Mus musculus Znf652, Zinc finger protein 652

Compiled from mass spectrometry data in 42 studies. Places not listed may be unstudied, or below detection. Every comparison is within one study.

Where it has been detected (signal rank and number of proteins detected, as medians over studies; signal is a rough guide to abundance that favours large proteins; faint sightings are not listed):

- intestinal juice	rank 65 of 370 (1 study)
- microglia	rank 2900 of 7000 (5 studies, 2000 to 5000)
- naive CD4+ T cells	rank 2400 of 3800 (1 study)
- MIN6 cells	rank 3600 of 8300 (1 study)
- adipose tissue	rank 3200 of 6500 (1 study)
- activated CD4+ T cells	rank 2700 of 4400 (1 study)
- retina	rank 3700 of 7500 (2 studies, 3600 to 3900)
- stomach	rank 3900 of 8000 (2 studies, 2600 to 5200)
- γδT17 cells	rank 3500 of 6100 (1 study)
- CD8+ T cells	rank 4000 of 7100 (3 studies, 3500 to 4300)
- CD4+ T cells	rank 4200 of 7100 (3 studies, 3700 to 4500)
- glomerulus	rank 4400 of 7200 (2 studies, 4100 to 4700)
- MH22a cells	rank 4100 of 6300 (1 study)
- pluripotent stem cells	rank 4300 of 7000 (1 study)
- blood progenitor cells	rank 4900 of 8300 (1 study)
- T cells	rank 4200 of 6100 (1 study)
- spinal cord macrophages	rank 5700 of 8400 (1 study)

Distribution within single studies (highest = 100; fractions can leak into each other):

- microglia 100, cultured microglia 3, BV-2 cells 1
- fractions of neural stem cells: nucleus 100, whole 33, cytosol 12

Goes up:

- 24 h of epiblast-like cell induction vs untreated — mouse embryonic stem cells (E14TG2a) differentiated towards epiblast-like cells — 2.8x (n=4)

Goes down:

- LPS + IL-4 stimulation vs naive — primary B cells from mouse lymph nodes, activated in culture — 7.1x (n=3)
- LPS and IL-4 (24 h) vs naive — CD19+ B cells sorted from lymph nodes of adult C57BL/6 mice — 5.5x (n=3)
- anti-CD40 (40 h) vs naive — B cells purified from lymph nodes of adult C57BL/6 mice — 2.8x (n=3)
- anti-CD40 + IL-4 (40 h) vs naive — B cells purified from lymph nodes of adult C57BL/6 mice — 5x (n=3)
- anti-IgM (40 h) vs naive — B cells purified from lymph nodes of adult C57BL/6 mice — quantified only in naive (n=3)
- anti-IgM + anti-CD40 (40 h) vs naive — B cells purified from lymph nodes of adult C57BL/6 mice — quantified only in naive (n=3); this study has 2 more such comparisons
- Compound 27 Elovl1 inhibitor (7 days) vs vehicle — membrane fraction of bone marrow cells from INR leukemic mice co-cultured with bone marrow endothelial cells — 3x (n=3)
- Candida albicans infection (5 days) vs PBS injection — flow-sorted bone marrow neutrophils of adult mice — 1.6x (n=3)
- 4 weeks vs 1 week of age — brain of C57BL/6J mice — 1.6x (n=9)
- CD3/CD28 activation for 24 h vs non-stimulated, empty vector — primary CD4+ T cells from mice transduced with an empty vector — 2x (n=4)
- CD3/CD28 activation for 48 h vs non-stimulated, empty vector — primary CD4+ T cells from mice transduced with an empty vector — 2.2x (n=4)
- CD3/CD28 stimulation for 48 h vs not stimulated, Foxk1 knockout — CD8+ T cells from wild-type mice — 19x (n=4)
- 4 weeks vs 1 week of age — kidney of C57BL/6J mice — 2.1x (n=10)
- IL-4 vs untreated — cultured primary mouse mast cells — 2.4x (n=4)
- IgE and IL-4 vs untreated — cultured primary mouse mast cells — 3x (n=4)
- IgE and IL-33 vs untreated — cultured primary mouse mast cells — 1.9x (n=4)
- IL-4 and IL-33 vs untreated — cultured primary mouse mast cells — 2x (n=4)
- IgE, IL-4 and IL-33 vs untreated — cultured primary mouse mast cells — 2.3x (n=4)
- APP NL-G-F knock-in vs wild type, 12 months old — CD11b-positive microglia isolated from cerebrum of mice — 3.2x (n=3)
- Cln3Δex7/8 homozygous vs control, at 12 months of age — acutely isolated (CD11b MACS) microglia from mice — 1.8x (n=4)
- 14-week-old vs 4-week-old females — sciatic nerve of C57BL/6J mice — quantified only in female 4 wk (n=3)
- IL-1β and IL-23 (psoriatic) vs IL-7 alone (homeostatic) — in vitro-expanded IL-17-producing γδ T cells from mouse lymph nodes — 1.7x (n=12)

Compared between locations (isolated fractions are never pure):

- nucleus vs whole cell input — mouse neural stem cells — 2.9x higher (n=4)
- nucleus vs cytosol — mouse neural stem cells — 8x higher (n=4)

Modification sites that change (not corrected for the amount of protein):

- S100 phosphorylation (Q5DU09): 450 mOsm/l medium vs 350 mOsm/l control, both at 37 °C — quiescent primary lung fibroblasts from mice, grown to confluence in culture — 1.3x lower (n=2)
- S100 and/or T103 phosphorylation (Q5DU09): dexamethasone vs untreated, both unstimulated — mouse 3T3-L1 adipocytes differentiated in culture — 1.6x lower (n=4)
- S196 phosphorylation (Q5DU09): EPO vs untreated, wild-type JAK2 — mouse Ba/F3 pro-B cells expressing JAK2 — 5.2x higher (n=4)
- S196 phosphorylation (Q5DU09): MEK inhibitor vs DMSO — mouse Ba/F3 pro-B cells expressing JAK2 V617F — quantified only in DMSO (n=4)
- S196 phosphorylation (Q5DU09): 32 °C vs 37 °C, both in 350 mOsm/l medium — quiescent primary lung fibroblasts from mice, grown to confluence in culture — 2x lower (n=2)
- S196 and/or T201 and/or T202 phosphorylation (Q5DU09): insulin (100 nM, 10 min) vs no insulin, in MPQ-treated cells — mouse 3T3-L1 adipocytes differentiated in culture — 2.2x lower (n=4)
- S203 phosphorylation (Q5DU09): HBSS starvation (1 h) vs fed DMEM, in ULK1-re-expressing cells — ULK1/ULK2 double knockout mouse embryonic fibroblasts — 2.2x lower (n=5)
- S203 phosphorylation (Q5DU09): 24 h of epiblast-like cell induction vs untreated — mouse embryonic stem cells (E14TG2a) differentiated towards epiblast-like cells — 4.6x higher (n=4)
- S57 phosphorylation (Q5DU09): chronic insulin vs untreated, both insulin-stimulated — mouse 3T3-L1 adipocytes differentiated in culture — 1.7x lower (n=4)
- S57 phosphorylation (Q5DU09): dexamethasone vs untreated, both insulin-stimulated — mouse 3T3-L1 adipocytes differentiated in culture — 3.6x lower (n=4)
- S57 phosphorylation (Q5DU09): TNF vs untreated, both insulin-stimulated — mouse 3T3-L1 adipocytes differentiated in culture — 4.2x lower (n=4)
- S57 phosphorylation (Q5DU09): quizartinib (24 h) vs untreated — mouse Ba/F3 cells expressing FLT3-ITD with the insertion in the juxtamembrane domain — 1.8x higher (n=4)
- S57 phosphorylation (Q5DU09): 4OHT induction of cRAF-ErT2 (2 h) vs non-induced, both with DMSO — Erk1-knockout, Erk2-null mouse embryonic stem cells expressing analogue-sensitive Erk2 Q103A and inducible cRAF-ErT2 — 1.5x lower (n=3)
- T103 and/or S110 phosphorylation (Q5DU09): 450 mOsm/l medium vs 350 mOsm/l control, both at 37 °C — quiescent primary lung fibroblasts from mice, grown to confluence in culture — 1.6x lower (n=2)
- T103 and/or S110 phosphorylation (Q5DU09): 32 °C vs 37 °C, both in 350 mOsm/l medium — quiescent primary lung fibroblasts from mice, grown to confluence in culture — 1.9x lower (n=2)